Ube2k – Ubiquitin-conjugating enzyme E2 K, Mus musculus [P61087] (entries 1 to 195 of 391)

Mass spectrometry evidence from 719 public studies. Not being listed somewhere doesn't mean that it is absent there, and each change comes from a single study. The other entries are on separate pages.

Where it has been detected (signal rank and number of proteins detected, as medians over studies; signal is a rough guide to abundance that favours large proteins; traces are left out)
* oocytes and preimplantation embryos  no. 58 of 2600 (1 study)
* germinal vesicle oocytes  no. 170 of 3800 (2 studies, 160 to 190)
* 2-cell embryo  no. 140 of 1800 (2 studies, 130 to 140)
* 1-cell embryo  no. 160 of 2000 (2 studies)
* metaphase II oocytes  no. 160 of 1600 (1 study)
* 8-cell embryo  no. 170 of 1900 (4 studies, 140 to 600)
* lung adenocarcinoma cells  no. 310 of 5500 (1 study)
* MII oocytes  no. 260 of 3800 (4 studies, 160 to 580)
* morula  no. 220 of 2400 (4 studies, 100 to 680)
* 4-cell embryo  no. 180 of 1700 (4 studies, 140 to 480)
* Pfa1 embryonic fibroblasts  no. 200 of 1900 (1 study)
* full-grown oocytes  no. 280 of 3200 (2 studies, 150 to 400)
* oocytes  no. 220 of 2000 (7 studies, 110 to 1400)
* retinal progenitor cells  no. 370 of 4700 (1 study)
* pancreatic epithelial cells  no. 390 of 5400 (1 study)
* late 2-cell embryo  no. 400 of 5200 (2 studies, 280 to 510)
* spermatocytes  no. 500 of 7000 (1 study)
* late 1-cell embryo  no. 480 of 5200 (2 studies, 310 to 640)
* neural stem cells  no. 420 of 4000 (3 studies, 350 to 1700)
* pluripotent stem cells  no. 570 of 7000 (1 study)
* embryo  no. 510 of 5400 (2 studies, 450 to 570)
* GT1-7 cells  no. 430 of 3700 (1 study)
* intestinal crypts  no. 460 of 4100 (1 study)
* small cell lung cancer cells  no. 590 of 5700 (1 study)
* midbrain  no. 560 of 5100 (1 study)
* NSC-34 cells  no. 630 of 6300 (1 study)
* thymus  no. 760 of 7800 (3 studies, 630 to 1100)
* BV-2 cells  no. 670 of 6000 (5 studies, 590 to 1200)
* embryonic cerebral cortex  no. 700 of 6200 (2 studies, 510 to 890)
* MEF cells  no. 640 of 5100 (1 study)
* round spermatids  no. 710 of 6100 (2 studies, 580 to 840)
* iKras PDAC cells  no. 660 of 5100 (1 study)
* gonadal white adipocytes  no. 820 of 7600 (1 study)
* spermatogonia  no. 750 of 5900 (2 studies, 690 to 810)
* head  no. 750 of 5800 (1 study)
* mini-oocytes  no. 770 of 6000 (1 study)
* blastocyst  no. 640 of 4200 (5 studies, 330 to 1500)
* fetal liver HSPCs  no. 610 of 3800 (1 study)
* AML cells  no. 750 of 5600 (1 study)
* LM3 cells  no. 760 of 5800 (1 study)
* MutuDC cells  no. 810 of 6400 (1 study)
* CLU177 cells  no. 650 of 4100 (1 study)
* pancreatic cancer cells  no. 850 of 7100 (1 study)
* cortical cultures  no. 660 of 4200 (1 study)
* Hoxb8 progenitor cells  no. 710 of 4800 (1 study)
* hepatoma cells  no. 970 of 8600 (1 study)
* RAW264.7 cells  no. 750 of 5100 (4 studies, 500 to 1000)
* bEnd.3 cells  no. 770 of 5300 (2 studies, 390 to 1100)
* NCU10K cells  no. 630 of 3600 (1 study)
* Neuro-2a cells  no. 770 of 5200 (4 studies, 370 to 2200)
* podocytes  no. 920 of 7400 (1 study)
* cytotoxic T cells  no. 860 of 6600 (5 studies, 780 to 1300)
* somites  no. 930 of 7500 (1 study)
* cortical cultures (Mus musculus with Human alphaherpesvirus 1)  no. 690 of 4100 (1 study)
* pancreas  no. 910 of 7000 (3 studies, 840 to 1100)
* gonadal adipose tissue  no. 870 of 6400 (1 study)
* C2C12 myoblasts  no. 450 of 1700 (1 study)
* KPK cells  no. 660 of 3700 (1 study)
* lens fiber cells  no. 530 of 2300 (1 study)
* anterior presomitic mesoderm  no. 970 of 7500 (1 study)
* cultured microglia  no. 940 of 7000 (1 study)
* peripheral nerve  no. 620 of 2900 (1 study)
* N9 microglia  no. 900 of 6300 (1 study)
* lens  no. 640 of 3100 (2 studies, 620 to 650)
* renal proximal tubule cells  no. 530 of 2000 (1 study)
* adipose tissue  no. 940 of 6500 (1 study)
* gastruloids  no. 830 of 5000 (1 study)
* ovary  no. 980 of 6900 (2 studies, 510 to 1400)
* posterior presomitic mesoderm  no. 1000 of 7400 (1 study)
* CT26 cells  no. 550 of 2100 (1 study)
* neuroblastoma tumor  no. 1100 of 8200 (2 studies, 600 to 1600)
* Pfa1 cells  no. 770 of 4100 (1 study)
* γδT17 cells  no. 950 of 6100 (1 study)
* embryonic stem cells  no. 870 of 4900 (26 studies, middle half 660 to 1300)
* subcutaneous white adipose tissue  no. 980 of 6100 (3 studies, 970 to 1300)
* Th17 cells  no. 700 of 3100 (1 study)
* glomeruli  no. 1300 of 9700 (1 study)
* neural progenitor cells  no. 620 of 2400 (3 studies, 460 to 870)
* immortalized macrophages  no. 900 of 4900 (1 study)
* cortical astrocytes  no. 1100 of 6500 (1 study)
* NIH-3T3 cells  no. 850 of 4300 (9 studies, middle half 790 to 990)
* testis  no. 970 of 5500 (8 studies, middle half 490 to 1100)
* inhibitory forebrain neurons  no. 800 of 3800 (1 study)
* leukemia stem cells  no. 1000 of 6100 (2 studies, 870 to 1200)
* Hepa 1-6 cells  no. 1000 of 6100 (2 studies, 840 to 1200)
* natural killer cells  no. 890 of 4600 (2 studies, 430 to 1300)
* AML12 cells  no. 840 of 4100 (3 studies, 740 to 870)
* bone marrow pro/pre-B cells  no. 850 of 4200 (1 study)
* peritoneal macrophages  no. 1100 of 6800 (1 study)
* rectus femoris muscle  no. 680 of 2700 (1 study)
* CD4+ T cells  no. 1000 of 6100 (9 studies, middle half 940 to 1600)
* large intestine  no. 1100 of 7300 (1 study)
* macrophages  no. 1000 of 5500 (2 studies, 960 to 1000)
* calvarial osteoblasts  no. 940 of 4800 (1 study)
* embryonic fibroblasts  no. 960 of 5000 (25 studies, middle half 830 to 1400)
* CD8+ T cells  no. 1100 of 6500 (15 studies, middle half 860 to 1500)
* C2C12 myotubes  no. 840 of 3700 (4 studies, 700 to 3700)
* intestinal organoids  no. 940 of 4600 (3 studies, 680 to 1600)
* mast cells  no. 1100 of 6600 (1 study)
* activated B cells  no. 1200 of 7800 (2 studies, 760 to 1700)
* alveolar macrophages  no. 900 of 4000 (1 study)
* cardiac outflow tract  no. 1100 of 6200 (1 study)
* skeletal muscle  no. 810 of 3300 (15 studies, middle half 640 to 1000)
* splenic red pulp macrophages  no. 1100 of 6400 (1 study)
* kidney tubules  no. 1100 of 6100 (2 studies, 980 to 1200)
* Ba/F3 cells  no. 1000 of 4900 (3 studies, 620 to 1100)
* BMA3.1A7 cells  no. 1100 of 5500 (1 study)
* CGR8 cells  no. 1100 of 6000 (1 study)
* activated splenocytes  no. 1000 of 5000 (1 study)
* gastrocnemius muscle  no. 800 of 3100 (6 studies, 610 to 1200)
* pre-B cells  no. 790 of 3000 (2 studies, 750 to 830)
* intestine  no. 1300 of 7600 (3 studies, 880 to 1400)
* Paneth cells  no. 990 of 4600 (1 study)
* muscle stem cells  no. 1100 of 5900 (2 studies, 580 to 1700)
* lung fibroblasts  no. 1200 of 7100 (1 study)
* T-cell blasts  no. 950 of 4100 (1 study)
* E0771 cells  no. 1200 of 6000 (1 study)
* soleus muscle  no. 1000 of 4500 (6 studies, 710 to 1500)
* primary neurons  no. 1500 of 9200 (1 study)
* paw skin  no. 1300 of 6900 (2 studies, 1200 to 1400)
* tibialis anterior muscle  no. 680 of 2000 (3 studies, 590 to 690)
* blood progenitor cells  no. 1400 of 8300 (1 study)
* epididymal white adipose tissue  no. 1100 of 5500 (4 studies, 890 to 2400)
* small intestine  no. 1200 of 6000 (2 studies, 950 to 1400)
* blood plasma  no. 650 of 1700 (2 studies, 640 to 650)
* spleen  no. 1200 of 6100 (13 studies, middle half 760 to 1500)
* Paneth cells (Mus musculus with Salmonella enterica)  no. 1100 of 4600 (1 study)
* pericytes  no. 1100 of 5000 (1 study)
* primary hepatocytes  no. 1100 of 4900 (2 studies, 910 to 1300)
* stomach  no. 1400 of 7700 (3 studies, 1000 to 2300)
* left ventricle  no. 1100 of 4800 (5 studies, 770 to 1900)
* T cells  no. 1200 of 5100 (4 studies, 810 to 1900)
* pancreatic cancer organoids  no. 1200 of 5100 (1 study)
* MPC3 cells  no. 830 of 2500 (1 study)
* Hoxb8-derived macrophages  no. 1200 of 5100 (2 studies, 820 to 1500)
* neocortex  no. 1200 of 5100 (1 study)
* embryo head  no. 1400 of 7400 (1 study)
* right ventricle  no. 1200 of 4800 (4 studies, 780 to 1900)
* Th2 cells  no. 1400 of 7200 (2 studies, 1200 to 1600)
* cortical neurons  no. 1200 of 5200 (8 studies, middle half 790 to 1800)
* bone marrow-derived macrophages  no. 1200 of 5100 (11 studies, middle half 980 to 1500)
* Hoxb8-derived neutrophils  no. 1100 of 3900 (1 study)
* subcutaneous adipose tissue  no. 1300 of 6200 (2 studies, 750 to 1900)
* visceral adipose tissue  no. 1400 of 6300 (2 studies, 1000 to 1700)
* preosteoclasts  no. 1300 of 5600 (1 study)
* preMegE bone marrow progenitors  no. 1100 of 4200 (1 study)
* preCFU-E bone marrow progenitors  no. 1100 of 4400 (1 study)
* marginal zone B cells  no. 1200 of 4900 (1 study)
* splenic marginal zone B cells  no. 1200 of 4900 (1 study)
* spleen B cells  no. 1300 of 5900 (2 studies, 1300 to 1400)
* spinal cord stem cell cultures  no. 1200 of 4900 (1 study)
* mammary tumor cells  no. 920 of 2800 (2 studies, 720 to 1100)
* bone marrow inflammatory monocytes  no. 1400 of 6700 (1 study)
* B16-F10 cells  no. 1500 of 7400 (1 study)
* hypothalamus  no. 1200 of 5000 (8 studies, middle half 1000 to 1600)
* brainstem  no. 1200 of 5000 (2 studies, 750 to 1700)
* extensor digitorum longus muscle  no. 1000 of 3400 (2 studies, 970 to 1100)
* spinal cord neural stem cells  no. 1300 of 5400 (1 study)
* cancer-associated fibroblasts  no. 1300 of 5500 (1 study)
* bone marrow neutrophils  no. 1100 of 3700 (4 studies, 460 to 1200)
* skin fibroblasts  no. 1300 of 5400 (1 study)
* sciatic nerve  no. 1400 of 5500 (6 studies, 700 to 1600)
* C2C12 cells  no. 1600 of 7200 (1 study)
* activated T cells  no. 880 of 2300 (1 study)
* pancreatic islets  no. 1400 of 5900 (5 studies, 1200 to 1800)
* kidney medullary cells  no. 1200 of 4200 (1 study)
* cerebellum  no. 1400 of 5700 (8 studies, middle half 840 to 1600)
* synovial fluid cells  no. 1100 of 3100 (1 study)
* spleen T cells  no. 1100 of 3300 (1 study)
* hematopoietic progenitor cells  no. 1600 of 6600 (1 study)
* skin  no. 1000 of 2700 (3 studies, 920 to 1200)
* heart  no. 1200 of 3900 (29 studies, middle half 1000 to 1400)
* hippocampus  no. 1300 of 4400 (39 studies, middle half 960 to 1600)
* intestinal epithelial cells  no. 1700 of 7300 (1 study)
* ML-1 cells  no. 1600 of 7000 (1 study)
* saliva  no. 1000 of 2700 (1 study)
* cortical neurons (Mus musculus with West Nile virus)  no. 1400 of 4800 (1 study)
* microglia  no. 1500 of 6000 (9 studies, middle half 1000 to 1700)
* reticulocytes  no. 880 of 2000 (1 study)
* MH22a cells  no. 1600 of 6300 (1 study)
* KP-1 cells  no. 1200 of 3600 (1 study)
* hippocampal graft (Homo sapiens with Mus musculus)  no. 1700 of 7600 (1 study)
* olfactory bulb  no. 1200 of 3600 (3 studies, 890 to 1900)
* quadriceps muscle  no. 1100 of 3100 (3 studies, 1100 to 1200)
* bone marrow-derived macrophages (Mus musculus with Mycobacterium avium)  no. 940 of 2100 (1 study)
* mIMCD-3 cells  no. 1500 of 5100 (2 studies, 840 to 2100)
* J774A.1 cells  no. 1600 of 5900 (1 study)
* brain  no. 1500 of 5200 (40 studies, middle half 1200 to 1900)
* nucleus accumbens  no. 1200 of 3600 (2 studies, 1100 to 1400)
* RAW264.7 cells (Mus musculus with Streptococcus suis)  no. 1100 of 2800 (1 study)
* corpus callosum  no. 1500 of 5100 (2 studies, 1400 to 1600)
* ventral tegmental area  no. 1200 of 3200 (1 study)
* astrocytes  no. 1700 of 6800 (2 studies, 1000 to 2400)
* lung tumor  no. 1500 of 5000 (2 studies, 1200 to 1700)
* LLC cells  no. 1600 of 5500 (1 study)